# Protein abundance in in vitro matured mouse metaphase II eggs [1-339 of 678]

Fully grown oocytes arrested in prophase I were collected from young adult C57BL/6 female mice. They were kept arrested with dibutyryl cAMP, then released and matured in culture to eggs arrested at metaphase II, and the pooled eggs were lysed for isobaric-tag proteomics. The study centres on the cytoplasmic lattice, a filamentous assembly in mammalian eggs built from maternal-effect proteins such as PADI6, NLRP5, TLE6 and OOEP. The lattice is needed for early embryonic development.

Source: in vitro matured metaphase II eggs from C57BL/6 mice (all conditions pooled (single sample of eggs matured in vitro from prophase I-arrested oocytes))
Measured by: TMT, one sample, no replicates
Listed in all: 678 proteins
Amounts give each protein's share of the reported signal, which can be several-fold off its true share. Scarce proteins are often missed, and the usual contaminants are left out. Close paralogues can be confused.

Inactive protein-arginine deiminase type-6 (Padi6)  170000 ppm
L-lactate dehydrogenase B chain (Ldhb)  100000 ppm
Ubiquitin carboxyl-terminal hydrolase isozyme L1 (Uchl1)  49000 ppm
Putative uncharacterized protein (Zp2)  22000 ppm
Zona pellucida sperm-binding protein 3 (Zp3)  17000 ppm
S-phase kinase-associated protein 1 (Skp1)  16000 ppm
Putative uncharacterized protein (Actb)  15000 ppm
Tubulin beta-2A chain (Tubb2a)  13000 ppm
NACHT, LRR and PYD domains-containing protein 14 (Nlrp14)  13000 ppm
Tubulin alpha-1C chain (Tuba1c)  13000 ppm
Beta-actin-like protein 2 (Actbl2)  12000 ppm
Heat shock cognate 71 kDa protein (Hspa8)  12000 ppm
Oocyte-expressed protein homolog (Ooep)  12000 ppm
Tubulin beta-4B chain (Tubb4b)  12000 ppm
Heat shock protein HSP 90-alpha (Hsp90aa1)  12000 ppm
Tubulin alpha-3 chain (Tuba3a)  11000 ppm
RNI-like protein (Q9EPG7)  11000 ppm
Transducin-like enhancer protein 6 (Tle6)  11000 ppm
Heat shock protein HSP 90-beta (Hsp90ab1)  11000 ppm
NACHT, LRR and PYD domains-containing protein 5 (Nlrp5)  10000 ppm
Tubulin beta-5 chain (Tubb5)  10000 ppm
Polyubiquitin-C (Ubc)  9900 ppm
Zona pellucida sperm-binding protein 1 (Zp1)  9900 ppm
14-3-3 protein theta (Ywhaq)  9300 ppm
F-box and WD-40 domain protein 24 (Fbxw24)  9200 ppm
14-3-3 protein zeta/delta (Ywhaz)  9100 ppm
E3 ubiquitin-protein ligase UHRF1 (Uhrf1)  9000 ppm
Tubulin beta-6 chain (Tubb6)  8800 ppm
Tubulin beta-3 chain (Tubb3)  8000 ppm
Npm2 protein (Npm2)  7900 ppm
KH domain-containing protein 3 (Khdc3)  7600 ppm
Trap1 protein (Trap1)  7600 ppm
14-3-3 protein epsilon (Ywhae)  7500 ppm
14-3-3 protein gamma (Ywhag)  7200 ppm
Heat shock protein 70-2 (B7U582)  7100 ppm
Endoplasmic reticulum chaperone BiP (Hspa5)  6900 ppm
Tubulin alpha-4A chain (Tuba4a)  6900 ppm
2'-5'olygoadenylate synthetase 1c (Oas1c)  6800 ppm
2'-5' oligoadenylate synthetase 1E (Oas1e)  6800 ppm
14-3-3 protein beta/alpha (Ywhab)  6500 ppm
14-3-3 protein eta (Ywhah)  6400 ppm
Phosphatidylethanolamine-binding protein 1 (Pebp1)  6000 ppm
Creatine kinase B-type (Ckb)  5500 ppm
Cytosolic phospholipase A2 gamma (Pla2g4c)  5500 ppm
DNA (cytosine-5)-methyltransferase 1 (Dnmt1)  5400 ppm
Peroxiredoxin-2 (Prdx2)  5300 ppm
F-box and WD-40 domain protein 19 (Fbxw19)  5200 ppm
Astacin-like metalloendopeptidase (Astl)  5100 ppm
Peroxiredoxin-1 (Prdx1)  5100 ppm
Zinc finger BED domain-containing protein 3 (Zbed3)  4800 ppm
Glyceraldehyde-3-phosphate dehydrogenase (Gapdh)  4700 ppm
Pyruvate kinase PKM (Pkm)  4600 ppm
Endoplasmin (Hsp90b1)  4300 ppm
Elongation factor 1-alpha 1 (Eef1a1)  4000 ppm
F-box and WD-40 domain protein 21 (Fbxw21)  3900 ppm
Expressed sequence C85627 (Fbxw18)  3700 ppm
F-box and WD-40 domain protein 22 (Fbxw22)  3600 ppm
F-box and WD-40 domain protein 14 (Fbxw14)  3600 ppm
F-box and WD-40 domain protein 28 (Fbxw28)  3500 ppm
Peptidyl-prolyl cis-trans isomerase A (Ppia)  3500 ppm
Glucose-6-phosphate 1-dehydrogenase (G6pdx)  3400 ppm
Inactive 2'-5'-oligoadenylate synthase 1D (Oas1d)  3300 ppm
Putative uncharacterized protein (Calr)  3100 ppm
ADP-sugar pyrophosphatase (Nudt5)  3000 ppm
NACHT, LRR and PYD domains-containing protein 4F (Nlrp4f)  3000 ppm
F-box domain-containing protein (Fbxw20)  2900 ppm
Glycogenin-1 (Gyg1)  2700 ppm
aldose reductase (Akr1b3)  2600 ppm
Aldehyde dehydrogenase, mitochondrial (Aldh2)  2600 ppm
Protein disulfide-isomerase A3 (Pdia3)  2600 ppm
NLR family, pyrin domain containing 4G (Nlrp4g)  2500 ppm
Ferritin (E330017A01Rik)  2500 ppm
Annexin A7 (Anxa7)  2400 ppm
L-lactate dehydrogenase C chain (Ldhc)  2300 ppm
NACHT (Nlrp2)  2200 ppm
Ferritin (Gm813)  2100 ppm
Lambda-crystallin homolog (Cryl1)  2100 ppm
Dynein light chain 2, cytoplasmic (Dynll2)  2000 ppm
Cytochrome c oxidase subunit NDUFA4 (Ndufa4)  1800 ppm
Superoxide dismutase [Cu-Zn] (Sod1)  1800 ppm
Malate dehydrogenase, mitochondrial (Mdh2)  1800 ppm
Peroxisomal trans-2-enoyl-CoA reductase (Pecr)  1800 ppm
Ubiquitin-conjugating enzyme E2 D3 (Ube2d3)  1800 ppm
Radixin (Rdx)  1700 ppm
Lysophospholipase D GDPD1 (Gdpd1)  1700 ppm
NACHT, LRR and PYD domains-containing protein 4A (Nlrp4a)  1700 ppm
Clathrin heavy chain 1 (Cltc)  1700 ppm
Dihydrolipoyllysine-residue acetyltransferase component of pyruvate dehydrogenase complex, mitochondrial (Dlat)  1700 ppm
10 kDa heat shock protein, mitochondrial (Hspe1)  1600 ppm
F-box and WD-40 domain protein 16 (Fbxw16)  1600 ppm
Rab GDP dissociation inhibitor (Gdi2)  1600 ppm
Eef2 protein (Eef2)  1500 ppm
Alpha-aminoadipic semialdehyde dehydrogenase (Aldh7a1)  1500 ppm
Adenylosuccinate synthetase isozyme 2 (Adss2)  1400 ppm
Protein disulfide-isomerase (P4hb)  1300 ppm
Calmodulin-2 (Calm2)  1300 ppm
F-box and WD-40 domain protein 13 (Fbxw13)  1300 ppm
ADP/ATP translocase 4 (Slc25a31)  1300 ppm
Cofilin-2 (Cfl2)  1200 ppm
Major vault protein (Mvp)  1200 ppm
Heat shock protein 105 kDa (Hsph1)  1200 ppm
F-box and WD-40 domain protein 27 (Fbxw27)  1200 ppm
Peroxisomal N(1)-acetyl-spermine/spermidine oxidase (Paox)  1200 ppm
Phosphatidylinositol-3,5-bisphosphate 3-phosphatase MTMR14 (Mtmr14)  1200 ppm
Developmental pluripotency-associated protein 5A (Dppa5a)  1100 ppm
Nlrp4e protein (Nlrp4e)  1100 ppm
ADP/ATP translocase 2 (Slc25a5)  1100 ppm
Ubiquitin-like modifier-activating enzyme 1 (Uba1)  1100 ppm
Insulin-like growth factor 2 mRNA-binding protein 2 (Igf2bp2)  1100 ppm
Cytochrome c oxidase subunit 2 (COX2)  1000 ppm
Ras-related protein Rab-1B (Rab1b)  1000 ppm
ATP synthase F(1) complex catalytic subunit beta, mitochondrial (Atp5f1b)  1000 ppm
Ras-related protein Rab-10 (Rab10)  1000 ppm
Gamma-aminobutyraldehyde dehydrogenase (Aldh9a1)  1000 ppm
Protein LSM14 homolog B (Lsm14b)  1000 ppm
NLR family, pyrin domain containing 9B (Nlrp9b)  980 ppm
Profilin-1 (Pfn1)  970 ppm
Heat shock 70 kDa protein 4 (Hspa4)  970 ppm
Hsc70-interacting protein (St13)  950 ppm
NLR family, pyrin domain containing 4B (Nlrp4b)  950 ppm
Y box protein 2 (Ybx2)  940 ppm
Calnexin (Canx)  930 ppm
ADP/ATP translocase 1 (Slc25a4)  910 ppm
Fructose-bisphosphate aldolase A (Aldoa)  900 ppm
RAB1A, member RAS oncogene family (Rab1a)  880 ppm
Polyadenylate-binding protein 1-like (Pabpc1l)  880 ppm
Hypoxia up-regulated protein 1 (Hyou1)  870 ppm
Insulin-like growth factor 2 mRNA-binding protein 3 (Igf2bp3)  850 ppm
Cofilin-1 (Cfl1)  850 ppm
Cytoplasmic polyadenylation element-binding protein 1 (Cpeb1)  830 ppm
Ras-related protein Rab-14 (Rab14)  820 ppm
Transitional endoplasmic reticulum ATPase (Vcp)  820 ppm
Cytochrome c oxidase subunit 5A, mitochondrial (Cox5a)  810 ppm
Dihydrolipoyl dehydrogenase, mitochondrial (Dld)  810 ppm
Thioredoxin-dependent peroxide reductase, mitochondrial (Prdx3)  720 ppm
Phospholipase A-2-activating protein (Plaa)  720 ppm
Putative uncharacterized protein (Stip1)  710 ppm
Gap junction alpha-1 protein (Gja1)  710 ppm
Inositol oxygenase (Miox)  710 ppm
Putative uncharacterized protein (Kpnb1)  690 ppm
60 kDa heat shock protein, mitochondrial (Hspd1)  690 ppm
Putative uncharacterized protein (Ptges3)  690 ppm
Putative uncharacterized protein (Akr1a1)  690 ppm
ATP synthase F(1) complex subunit alpha, mitochondrial (Atp5f1a)  660 ppm
CDP-diacylglycerol--glycerol-3-phosphate 3-phosphatidyltransferase, mitochondrial (Pgs1)  640 ppm
Glucose-6-phosphate isomerase (Gpi)  640 ppm
Protein SGT1 homolog (Sugt1)  630 ppm
DNA damage-binding protein 1 (Ddb1)  620 ppm
Heat shock 70 kDa protein 4L (Hspa4l)  610 ppm
Stress-70 protein, mitochondrial (Hspa9)  600 ppm
Nuclear transport factor 2 (Nutf2)  580 ppm
Eukaryotic translation elongation factor 1 beta 2 (Eef1b2)  580 ppm
Gamma-glutamylcyclotransferase (Ggct)  570 ppm
Aflatoxin B1 aldehyde reductase member 2 (Akr7a2)  560 ppm
Ubiquitin-conjugating enzyme E2 K (Ube2k)  560 ppm
Fatty acid-binding protein 5 (Fabp5)  550 ppm
Putative uncharacterized protein (Cul1)  550 ppm
Probable ATP-dependent RNA helicase DDX6 (Ddx6)  530 ppm
Putative uncharacterized protein (Acat1)  520 ppm
Putative uncharacterized protein (Lcp1)  520 ppm
Glutathione S-transferase Mu 5 (Gstm5)  520 ppm
U6 snRNA-associated Sm-like protein LSm2 (Lsm2)  510 ppm
T-complex protein 1 subunit gamma (Cct3)  510 ppm
GDP-mannose 4,6 dehydratase (Gmds)  500 ppm
Nuclear migration protein nudC (Nudc)  500 ppm
Putative uncharacterized protein (Cct8)  500 ppm
Transketolase (Tkt)  490 ppm
Acylamino-acid-releasing enzyme (Apeh)  490 ppm
Oog4 protein (Oog4)  490 ppm
Putative uncharacterized protein (Eif4a1)  490 ppm
Cullin-associated NEDD8-dissociated protein 1 (Cand1)  490 ppm
Putative uncharacterized protein (Prdx5)  490 ppm
Cytochrome c oxidase subunit 4 isoform 1, mitochondrial (Cox4i1)  480 ppm
Alpha-actinin-4 (Actn4)  480 ppm
Polyadenylate-binding protein (Pabpc1)  460 ppm
Polyadenylate-binding protein (Pabpc4)  460 ppm
Ras-related protein Rab-3D (Rab3d)  460 ppm
Complement C3 (C3)  460 ppm
Spindlin-1 (Spin1)  460 ppm
Protein disulfide-isomerase A6 (Pdia6)  450 ppm
NAD(P)H-hydrate epimerase (Naxe)  450 ppm
Adenylate kinase 2, mitochondrial (Ak2)  450 ppm
Mitochondrial import receptor subunit TOM34 (Tomm34)  440 ppm
Alpha-enolase (Eno1)  430 ppm
ADP-ribosylation factor-like protein 8B (Arl8b)  430 ppm
Annexin (Anxa6)  430 ppm
Macrophage migration inhibitory factor (Mif)  430 ppm
Bisphosphoglycerate mutase (Bpgm)  420 ppm
Proteasome (Prosome, macropain) 26S subunit, non-ATPase, 9 (Psmd9)  420 ppm
Uncharacterized protein (Vdac3-ps1)  420 ppm
Cytochrome c oxidase subunit 6A1, mitochondrial (Cox6a1)  410 ppm
Rho GDP-dissociation inhibitor 1 (Arhgdia)  410 ppm
RUN and FYVE domain-containing protein 1 (Rufy1)  410 ppm
Clusterin (Clu)  410 ppm
Vesicle-fusing ATPase (Nsf)  400 ppm
Acyl-coenzyme A oxidase (Acox3)  400 ppm
Acyl-protein thioesterase 1 (Lypla1)  390 ppm
Glutamine amidotransferase-like class 1 domain-containing protein 3, mitochondrial (Gatd3)  390 ppm
Growth/differentiation factor 9 (Gdf9)  380 ppm
Glutathione S-transferase 3, mitochondrial (Mgst3)  370 ppm
Citrate synthase, mitochondrial (Cs)  370 ppm
T-complex protein 1 subunit beta (Cct2)  370 ppm
Proteasome adapter and scaffold protein ECM29 (Ecpas)  370 ppm
Triosephosphate isomerase (Tpi1)  360 ppm
Putative uncharacterized protein (Rbpms2)  360 ppm
Glucosamine-6-phosphate isomerase (Gnpda2)  350 ppm
Myosin-9 (Myh9)  350 ppm
Phosphoglycerate kinase 1 (Pgk1)  350 ppm
Apoptosis-inducing factor 1, mitochondrial (Aifm1)  350 ppm
Putative uncharacterized protein (Ahsa1)  350 ppm
DnaJ homolog subfamily A member 4 (Dnaja4)  350 ppm
Elongation factor 1-gamma (Eef1g)  340 ppm
Myosin, light chain 12A, regulatory, non-sarcomeric (Myl12a)  340 ppm
COP9 signalosome complex subunit 3 (Cops3)  330 ppm
Cytochrome c oxidase subunit 6B1 (Cox6b1)  330 ppm
Protein disulfide-isomerase A4 (Pdia4)  330 ppm
COP9 signalosome complex subunit 4 (Cops4)  330 ppm
Vesicle-associated membrane protein-associated protein A (Vapa)  330 ppm
Alpha actinin 1a (Actn1)  320 ppm
DnaJ homolog subfamily A member 1 (Dnaja1)  320 ppm
Putative uncharacterized protein (Cct7)  320 ppm
MICOS complex subunit MIC60 (Immt)  320 ppm
Vbp1 protein (Vbp1)  320 ppm
Large ribosomal subunit protein uL14 (Rpl23)  320 ppm
Nucleosome assembly protein 1-like 4 (Nap1l4)  320 ppm
Hist2h2bb protein (Hist2h2bb)  310 ppm
U6 snRNA-associated Sm-like protein LSm1 (Lsm1)  310 ppm
Glutathione S-transferase P 1 (Gstp1)  310 ppm
NACHT, LRR and PYD domains-containing protein 9A (Nlrp9a)  300 ppm
Uridine phosphorylase 1 (Upp1)  290 ppm
Glutaredoxin-1 (Glrx)  290 ppm
Serine/threonine-protein phosphatase 2A 65 kDa regulatory subunit A alpha isoform (Ppp2r1a)  290 ppm
Complement component 1 Q subcomponent-binding protein, mitochondrial (C1qbp)  290 ppm
Lon protease homolog, mitochondrial (Lonp1)  290 ppm
Prohibitin 1 (Phb1)  290 ppm
COP9 signalosome complex subunit 7a (Cops7a)  280 ppm
COP9 signalosome complex subunit 2 (Cops2)  280 ppm
Importin subunit alpha-1 (Kpna2)  280 ppm
Oxaloacetate tautomerase Fahd2a, mitochondrial (Fahd2a)  280 ppm
Putative uncharacterized protein (Dnajc7)  280 ppm
GTP-binding nuclear protein Ran (Ran)  280 ppm
Putative uncharacterized protein (Slc25a3)  270 ppm
Ras-related protein Rab-7a (Rab7a)  270 ppm
Malate dehydrogenase, cytoplasmic (Mdh1)  270 ppm
E3 ubiquitin-protein ligase MARCH5 (March5)  260 ppm
Ubiquitin thioesterase OTUB1 (Otub1)  260 ppm
Laminin receptor (Rpsa)  260 ppm
Phosphoglycerate mutase 1 (Pgam1)  260 ppm
T-complex protein 1 subunit epsilon (Cct5)  260 ppm
Rab3 GTPase-activating protein catalytic subunit (Rab3gap1)  250 ppm
Thioredoxin domain-containing protein 5 (Txndc5)  250 ppm
Regucalcin (Rgn)  250 ppm
ERIC1 (Tacc3)  250 ppm
Histone H4 (Q61667)  250 ppm
F-box/WD repeat-containing protein 15 (Fbxw15)  250 ppm
Putative uncharacterized protein (Eif4enif1)  250 ppm
Isocitrate dehydrogenase [NAD] subunit alpha, mitochondrial (Idh3a)  240 ppm
Poly(rC)-binding protein 1 (Pcbp1)  240 ppm
Arginase-2, mitochondrial (Arg2)  240 ppm
Translationally-controlled tumor protein (Tpt1)  240 ppm
Ogdhl protein (Ogdhl)  240 ppm
ATP-dependent RNA helicase DDX19A (Ddx19a)  240 ppm
RAS oncogene family protein (Rab11b)  230 ppm
Dolichyl-diphosphooligosaccharide--protein glycosyltransferase subunit 1 (Rpn1)  230 ppm
Filamin-B (Flnb)  230 ppm
Lrpap1 protein (Lrpap1)  230 ppm
Prefoldin subunit 2 (Pfdn2)  230 ppm
Poly(rC)-binding protein 2 (Pcbp2)  230 ppm
Large ribosomal subunit protein uL4 (Rpl4)  230 ppm
Large ribosomal subunit protein eL22 (Rpl22)  230 ppm
Programmed cell death 6-interacting protein (Pdcd6ip)  220 ppm
26S proteasome non-ATPase regulatory subunit 5 (Psmd5)  220 ppm
Peroxisomal multifunctional enzyme type 2 (Hsd17b4)  210 ppm
Exopolyphosphatase PRUNE1 (Prune1)  210 ppm
Myosin light polypeptide 6 (Myl6)  210 ppm
Serine/threonine-protein phosphatase 2A catalytic subunit alpha isoform (Ppp2ca)  210 ppm
Putative uncharacterized protein (Cnbp)  210 ppm
ATPase GET3 (Get3)  210 ppm
17beta-hydroxysteroid dehydrogenase type 10/short chain L-3-hydroxyacyl-CoA dehydrogenase (Hsd17b10)  200 ppm
Calbindin (Calb1)  200 ppm
F-box and WD-40 domain protein 26 (Fbxw26)  200 ppm
Sodium/potassium-transporting ATPase subunit beta-3 (Atp1b3)  190 ppm
Coatomer subunit delta (Arcn1)  190 ppm
Adenosylhomocysteinase (Ahcy)  190 ppm
Myosin-11 (Myh11)  190 ppm
Proteasome subunit beta type (Psmb2)  190 ppm
Nsfl1c protein (Nsfl1c)  190 ppm
Type I epidermal keratin mRNA, 3'end (Q61782)  190 ppm
14 kDa phosphohistidine phosphatase (Phpt1)  190 ppm
Regulator of microtubule dynamics protein 3 (Rmdn3)  190 ppm
Small ribosomal subunit protein eS1 (Rps3a)  190 ppm
Putative uncharacterized protein (Dnaja2)  190 ppm
2-oxoglutarate dehydrogenase complex component E1 (Ogdh)  180 ppm
Glutaredoxin-3 (Glrx3)  180 ppm
Tumor protein D52 (Tpd52)  180 ppm
Glycogen [starch] synthase (Gys1)  180 ppm
Expressed sequence C87977 (C87977)  180 ppm
Importin-5 (Ipo5)  180 ppm
Presequence protease, mitochondrial (Pitrm1)  180 ppm
Copper transport protein ATOX1 (Atox1)  180 ppm
Eukaryotic translation initiation factor 5A (Eif5a)  180 ppm
Trifunctional enzyme subunit alpha, mitochondrial (Hadha)  170 ppm
Dephospho-CoA kinase domain-containing protein (Dcakd)  170 ppm
T-complex protein 1 subunit alpha (Tcp1)  170 ppm
Histone H2A (Hist1h2al)  170 ppm
Methionine adenosyltransferase 2 subunit beta (Mat2b)  170 ppm
Coatomer subunit gamma-1 (Copg1)  170 ppm
Dynein light chain 1, cytoplasmic (Dynll1)  170 ppm
MKIAA3005 protein (Myh10)  170 ppm
Thimet oligopeptidase (Thop1)  170 ppm
V-type proton ATPase subunit B, brain isoform (Atp6v1b2)  170 ppm
Voltage-dependent anion-selective channel protein 2 (Vdac2)  160 ppm
Ketimine reductase mu-crystallin (Crym)  160 ppm
T-complex protein 1 subunit delta (Cct4)  160 ppm
Putative uncharacterized protein (Aass)  160 ppm
Protein-L-isoaspartate O-methyltransferase (Pcmt1)  160 ppm
60S ribosomal protein L13 (Rpl13)  160 ppm
Putative uncharacterized protein (Rab2a)  160 ppm
Enoyl-[acyl-carrier-protein] reductase, mitochondrial (Mecr)  160 ppm
Protein FAM151A (Fam151a)  160 ppm
Putative uncharacterized protein (Gda)  150 ppm
Putative uncharacterized protein (Myo6)  150 ppm
ADP-ribosylation factor 5 (Arf5)  150 ppm
WD repeat-containing protein 1 (Wdr1)  150 ppm
Putative uncharacterized protein (Carhsp1)  150 ppm
Mitochondrial intermembrane space import and assembly protein 40 (AU015836)  150 ppm
Putative uncharacterized protein (Uqcrc1)  150 ppm
Elongation factor Tu, mitochondrial (Tufm)  150 ppm
Endoplasmic reticulum resident protein 29 (Erp29)  150 ppm
Diacylglycerol lipase-beta (Daglb)  150 ppm
Dynamin-1-like protein (Dnm1l)  150 ppm
Transmembrane emp24 domain-containing protein 10 (Tmed10)  150 ppm
COP9 signalosome complex subunit 6 (Cops6)  140 ppm
V-type proton ATPase subunit E 1 (Atp6v1e1)  140 ppm
Putative uncharacterized protein (Srm)  140 ppm
Ragulator complex protein LAMTOR1 (Lamtor1)  140 ppm
Glutamine--tRNA ligase (Qars1)  140 ppm
Large ribosomal subunit protein eL14 (Rpl14)  140 ppm
Alcohol dehydrogenase class-3 (Adh5)  140 ppm

PADI6 leads the list, and many other cytoplasmic lattice components rank high, including NLRP14, OOEP, TLE6, NLRP5, KHDC3, ZBED3, UHRF1, SKP1 and FBXW19, alongside abundant tubulin isoforms. Zona pellucida glycoproteins ZP1–3 and the cortical granule protease ovastacin (Astl) also appear, suggesting that the egg coat was not removed before lysis. LDHB and UCHL1, both characteristic of oocytes, are among the most abundant proteins. Values are each protein's percentage share of the total signal, not absolute amounts, and they come from a single pooled sample of eggs from 8 mice, so there are no independent replicates.